Rattus norvegicus Rit2, GTP-binding protein Rit2

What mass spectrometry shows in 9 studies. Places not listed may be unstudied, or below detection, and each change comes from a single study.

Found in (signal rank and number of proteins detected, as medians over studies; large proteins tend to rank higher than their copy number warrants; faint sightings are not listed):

• lateral septum  #2300 of 3800 (1 study)
• hippocampus  #3500 of 8000 (3 studies, 3400 to 4200)
• spinal cord  #3500 of 5500 (2 studies, 2900 to 4100)
• frontal cortex  #3700 of 5800 (2 studies, 3300 to 4100)

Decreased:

• thapsigargin 200 nM (16 h) vs untreated [rat INS-1E insulinoma cells]: 1.7× (n=2)
• thapsigargin 200 nM (24 h) vs untreated [rat INS-1E insulinoma cells]: 1.8× (n=2)